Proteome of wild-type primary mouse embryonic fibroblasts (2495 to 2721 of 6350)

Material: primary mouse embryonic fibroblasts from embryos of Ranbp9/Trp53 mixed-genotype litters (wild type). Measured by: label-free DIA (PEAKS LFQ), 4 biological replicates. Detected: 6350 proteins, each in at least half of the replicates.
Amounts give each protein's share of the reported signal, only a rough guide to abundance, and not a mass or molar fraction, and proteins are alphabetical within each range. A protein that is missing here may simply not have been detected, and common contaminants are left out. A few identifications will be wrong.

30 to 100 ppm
gene_name	description
Abcb1a	ATP-dependent translocase ABCB1
Acot6	Acyl-coenzyme A thioesterase 6
Ada	Adenosine deaminase
Adam10	Disintegrin and metalloproteinase domain-containing protein 10
Add1	Alpha-adducin
Add3	Gamma-adducin
Aebp1	Adipocyte enhancer-binding protein 1
Afap1	Actin filament-associated protein 1
Afg3l2	Mitochondrial inner membrane m-AAA protease component AFG3L2
Akap1	A-kinase anchor protein 1, mitochondrial
Anapc1	Anaphase-promoting complex subunit 1
Anapc2	Anaphase-promoting complex subunit 2
Anapc4	Anaphase-promoting complex subunit 4
Ano10	Anoctamin-10
Aqr	RNA helicase aquarius
Arhgap35	Rho GTPase-activating protein 35
Arid4b	AT-rich interactive domain-containing protein 4B
Armc10	Armadillo repeat-containing protein 10
Arpp19	cAMP-regulated phosphoprotein 19
Ascc2	Activating signal cointegrator 1 complex subunit 2
Ascc3	Activating signal cointegrator 1 complex subunit 3
Atl2	Atlastin-2
Aup1	Lipid droplet-regulating VLDL assembly factor AUP1
Axl	Tyrosine-protein kinase receptor UFO
B2m	Beta-2-microglobulin
Bag5	BAG family molecular chaperone regulator 5
Bccip	BRCA2 and CDKN1A-interacting protein
Bin2	Bridging integrator 2
Birc6	Dual E2 ubiquitin-conjugating enzyme/E3 ubiquitin-protein ligase BIRC6
Bles03	UPF0696 protein C11orf68 homolog
Bltp3b	Bridge-like lipid transfer protein family member 3B
Blvra	Biliverdin reductase A
Bms1	BMS1 homolog, ribosome assembly protein (Yeast)
Bnip1	Vesicle transport protein SEC20
Bola2	BolA-like protein 2
C1qtnf3	Complement C1q tumor necrosis factor-related protein 3
C3	Complement C3
Cdc40	Pre-mRNA-processing factor 17
Cdk5rap3	CDK5 regulatory subunit-associated protein 3
Cdk6	Cyclin-dependent kinase 6
Ciao1	Probable cytosolic iron-sulfur protein assembly protein CIAO1
Clcc1	Chloride channel CLIC-like protein 1
Clcn5	H(+)/Cl(-) exchange transporter 5
Clip1	CAP-Gly domain-containing linker protein 1
Cnot10	CCR4-NOT transcription complex subunit 10
Coa3	Cytochrome c oxidase assembly factor 3 homolog, mitochondrial
Cog2	Conserved oligomeric Golgi complex subunit 2
Cox7a2	Cytochrome c oxidase subunit 7A2, mitochondrial
Csrp2	Cysteine and glycine-rich protein 2
Cstf1	Cleavage stimulation factor subunit 1
Ctnna3	Catenin alpha-3
Cyct	Cytochrome c, testis-specific
Dcaf13	DDB1- and CUL4-associated factor 13
Dctn4	Dynactin subunit 4
Dcun1d5	DCN1-like protein 5
Ddx20	Probable ATP-dependent RNA helicase DDX20
Ddx24	ATP-dependent RNA helicase DDX24
Dhcr24	Delta(24)-sterol reductase
Dhcr7	7-dehydrocholesterol reductase
Dhx30	ATP-dependent RNA helicase DHX30
Dhx36	ATP-dependent DNA/RNA helicase DHX36
Dnajb7	DnaJ homolog subfamily B member 7
Dnajc1	DnaJ homolog subfamily C member 1
Dnajc7	DnaJ homolog subfamily C member 7
Dynlrb1	Dynein light chain roadblock-type 1
Ece1	Endothelin-converting enzyme 1
Eci3	Enoyl-CoA delta isomerase 3, peroxisomal
Edc3	Enhancer of mRNA-decapping protein 3
Edem1	ER degradation-enhancing alpha-mannosidase-like protein 1
Efnb1	Ephrin-B1
Eif2ak2	Interferon-induced, double-stranded RNA-activated protein kinase
Eif4e2	Eukaryotic translation initiation factor 4E type 2
Eif4g3	Eukaryotic translation initiation factor 4 gamma 3
Elmo1	Engulfment and cell motility protein 1
Elovl1	Very long chain fatty acid elongase 1
Endod1	Endonuclease domain-containing 1 protein
Epm2aip1	EPM2A-interacting protein 1
Erg28	Ergosterol biosynthetic protein 28 homolog
Exoc7	Exocyst complex component 7
Exosc3	Exosome complex component RRP40
Fabp4	Fatty acid-binding protein, adipocyte
Fads2	Acyl-CoA 6-desaturase
Fbn2	Fibrillin-2
Fmnl2	Formin-like protein 2
Gla	Alpha-galactosidase A
Gna13	Guanine nucleotide-binding protein subunit alpha-13
Gnal	Guanine nucleotide-binding protein G(olf) subunit alpha
Gnl3l	Guanine nucleotide-binding protein-like 3-like protein
Golga7	Golgin subfamily A member 7
Gosr1	Golgi SNAP receptor complex member 1
Hacd3	Very-long-chain (3R)-3-hydroxyacyl-CoA dehydratase 3
Hdac2	Histone deacetylase 2
Hip1	Huntingtin-interacting protein 1
Hmgcl	Hydroxymethylglutaryl-CoA lyase, mitochondrial
Hmgn2	Non-histone chromosomal protein HMG-17
Hsd17b11	Estradiol 17-beta-dehydrogenase 11
Hsd17b7	3-keto-steroid reductase/17-beta-hydroxysteroid dehydrogenase 7
Hspb8	Heat shock protein beta-8
Ifi204	Interferon-activable protein 204
Imp4	U3 small nucleolar ribonucleoprotein protein IMP4
Iqgap2	Ras GTPase-activating-like protein IQGAP2
Isyna1	Inositol-3-phosphate synthase 1
Itpr3	Inositol 1,4,5-trisphosphate-gated calcium channel ITPR3
Jmjd6	Bifunctional arginine demethylase and lysyl-hydroxylase JMJD6
Lamtor2	Ragulator complex protein LAMTOR2
Ldlr	Low-density lipoprotein receptor
Lipa	Lysosomal acid lipase/cholesteryl ester hydrolase
Lrp1b	Low-density lipoprotein receptor-related protein 1B
Lrrc40	Leucine-rich repeat-containing protein 40
Lrtm2	Leucine-rich repeat and transmembrane domain-containing protein 2
Macf1	Microtubule-actin cross-linking factor 1, isoforms 1/2/3/4
Map4k5	Mitogen-activated protein kinase kinase kinase kinase 5
Mapk14	Mitogen-activated protein kinase 14
Mctp1	Multiple C2 and transmembrane domain-containing protein 1
Mfn2	Mitofusin-2
Morf4l2	Mortality factor 4-like protein 2
Mri1	Methylthioribose-1-phosphate isomerase
Mrpl11	Large ribosomal subunit protein uL11m
Mrpl13	Large ribosomal subunit protein uL13m
Mrpl39	Large ribosomal subunit protein mL39
Mrpl50	Large ribosomal subunit protein mL50
Mrps17	Small ribosomal subunit protein uS17m
Mrps28	Small ribosomal subunit protein bS1m
Mtpap	Poly(A) RNA polymerase, mitochondrial
Myo1d	Unconventional myosin-Id
Myo1f	Unconventional myosin-If
Myo5a	Unconventional myosin-Va
Naa10	N-alpha-acetyltransferase 10
Naa12	N-terminal amino-acid N(alpha)-acetyltransferase NatA
Necap2	Adaptin ear-binding coat-associated protein 2
Nemf	Ribosome quality control complex subunit NEMF
Nfix	Nuclear factor 1 X-type
Nhp2	H/ACA ribonucleoprotein complex subunit 2
Noc4l	Nucleolar complex protein 4 homolog
Nop14	Nucleolar protein 14
Npc1	NPC intracellular cholesterol transporter 1
Npepl1	Probable aminopeptidase NPEPL1
Nt5c2	Cytosolic purine 5'-nucleotidase
Nt5dc2	5'-nucleotidase domain containing 2
Nucks1	Nuclear ubiquitous casein and cyclin-dependent kinase substrate 1
Nudt5	ADP-sugar pyrophosphatase
Nup50	Nuclear pore complex protein Nup50
Ogdhl	2-oxoglutarate dehydrogenase-like, mitochondrial
Otud4	OTU domain-containing protein 4
Paf1	RNA polymerase II-associated factor 1 homolog
Pals2	Protein PALS2
Pcdhgc3	Protocadherin gamma-C3
Pea15	Astrocytic phosphoprotein PEA-15
Pepd	Xaa-Pro dipeptidase
Pgls	6-phosphogluconolactonase
Pgp	Glycerol-3-phosphate phosphatase
Pi4k2a	Phosphatidylinositol 4-kinase type 2-alpha
Plaur	Urokinase plasminogen activator surface receptor
Pls1	Plastin-1
Plxna1	Plexin-A1
Pml	Protein PML
Ppie	Peptidyl-prolyl cis-trans isomerase E
Ppp1cc	Serine/threonine-protein phosphatase PP1-gamma catalytic subunit
Prkar1b	cAMP-dependent protein kinase type I-beta regulatory subunit
Prkca	Protein kinase C alpha type
Prkci	Protein kinase C iota type
Ptpn12	Tyrosine-protein phosphatase non-receptor type 12
Ptprz1	Receptor-type tyrosine-protein phosphatase zeta
Pus7	Pseudouridylate synthase 7 homolog
Pycr3	Pyrroline-5-carboxylate reductase 3
Rabgap1	Rab GTPase-activating protein 1
Rap2c	Ras-related protein Rap-2c
Rbm10	RNA-binding protein 10
Ric8a	Chaperone Ric-8A
RO60	RNA-binding protein Ro60
Rpa3	Replication protein A 14 kDa subunit
Rpf1	Ribosome production factor 1
Rps6ka3	Ribosomal protein S6 kinase alpha-3
Sccpdh	Saccharopine dehydrogenase-like oxidoreductase
Sdf2	Stromal cell-derived factor 2
Sec16a	Protein transport protein Sec16A
Selenos	Selenoprotein S
Senp3	Sentrin-specific protease 3
Slc12a6	Solute carrier family 12 member 6
Slc16a1	Monocarboxylate transporter 1
Slc25a10	Mitochondrial dicarboxylate carrier
Smap1	Stromal membrane-associated protein 1
Snap47	Synaptosomal-associated protein 47
Snrpb2	U2 small nuclear ribonucleoprotein B''
Snta1	Alpha-1-syntrophin
Sorbs3	Vinexin
Specc1l	Cytospin-A
Sppl2a	Signal peptide peptidase-like 2A
Stam2	Signal transducing adapter molecule 2
Ston1	Stonin-1
Strn4	Striatin-4
Sulf1	Extracellular sulfatase Sulf-1
Sympk	Symplekin
Syne3	Nesprin-3
Sypl1	Synaptophysin-like protein 1
Tacc1	Transforming acidic coiled-coil-containing protein 1
Tbcd	Tubulin-specific chaperone D
Tbrg4	FAST kinase domain-containing protein 4
Tgfb3	Transforming growth factor beta-3 proprotein
Thbs2	Thrombospondin-2
Thoc6	THO complex subunit 6 homolog
Timm23	Mitochondrial import inner membrane translocase subunit Tim23
Timm9	Mitochondrial import inner membrane translocase subunit Tim9
Tmem30a	Cell cycle control protein 50A
Tnfrsf10b	Tumor necrosis factor receptor superfamily member 10B
Tnpo2	Transportin-2
Tom1	Target of Myb1 membrane trafficking protein
Trim16	Tripartite motif-containing protein 16
Trim25	E3 ubiquitin/ISG15 ligase TRIM25
Trip11	Thyroid hormone receptor interactor 11
Trip6	Thyroid receptor-interacting protein 6
Trmt5	tRNA (guanine(37)-N(1))-methyltransferase
Tsku	Tsukushi
Ube2o	(E3-independent) E2 ubiquitin-conjugating enzyme UBE2O
Ufc1	Ubiquitin-fold modifier-conjugating enzyme 1
Unc5b	Netrin receptor UNC5B
Urod	Uroporphyrinogen decarboxylase
Usp15	Ubiquitin carboxyl-terminal hydrolase 15
Usp4	Ubiquitin carboxyl-terminal hydrolase 4
Vta1	Vacuolar protein sorting-associated protein VTA1 homolog
Washc5	WASH complex subunit 5
Wnk4	Serine/threonine-protein kinase WNK4
Xpot	Exportin-T
Xrn1	5'-3' exoribonuclease 1
Yif1b	Protein YIF1B
Yipf4	Protein YIPF4
Zzef1	Zinc finger ZZ-type and EF-hand domain-containing protein 1